## Drosophila melanogaster Naprt Nicotinate phosphoribosyltransferase

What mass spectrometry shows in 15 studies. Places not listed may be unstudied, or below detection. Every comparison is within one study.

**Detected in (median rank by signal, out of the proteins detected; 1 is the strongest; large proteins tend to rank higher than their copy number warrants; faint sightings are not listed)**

* S2R+ cells — #360 of 4200 (1 study)
* preblastoderm embryo extract — #650 of 2500 (1 study)
* head — #1500 of 4600 (4 studies, 440 to 1900)
* S2 cells (Drosophila melanogaster with Cricket paralysis virus) — #820 of 1400 (1 study)
* S2 cells — #870 of 1400 (1 study)
* whole body — #1700 of 4900 (2 studies, 1500 to 1900)
* midgut — #1300 of 2400 (1 study)
* prepupa — #2400 of 6900 (1 study)
* flight muscle — #1400 of 2200 (1 study)
* larva — #2700 of 5100 (2 studies, 2300 to 3000)

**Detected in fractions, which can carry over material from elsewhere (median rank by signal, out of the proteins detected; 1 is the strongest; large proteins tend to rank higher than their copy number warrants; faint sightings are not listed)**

* L2-4 cells, cytoplasm — #880 of 3300 (1 study)

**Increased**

* P. entomophila infection (16 h) vs uninfected, in dissected guts of adult female Drosophila melanogaster: 1.5x (n=5)

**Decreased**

* POLγ exonuclease-deficient mtDNA mutator vs tamas wild-type control, in fat body of third instar Drosophila melanogaster larvae: 1.5x (n=4)
* salm knockdown vs wild type, in indirect flight muscles of adult Drosophila melanogaster: 2.5x (n=2)

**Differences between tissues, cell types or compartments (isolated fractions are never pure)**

* jump muscle vs flight muscle, in Drosophila melanogaster: 3.3x lower (n=2)